== abcd1 ATP-binding cassette sub-family D member 1, Danio rerio ==

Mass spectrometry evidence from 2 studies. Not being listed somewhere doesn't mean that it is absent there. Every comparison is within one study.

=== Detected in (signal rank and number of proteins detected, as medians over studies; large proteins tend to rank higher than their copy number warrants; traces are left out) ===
liver [#2700 of 5200 (1 study)]
ventricle [#3000 of 5000 (1 study)]
atrium [#3200 of 5300 (1 study)]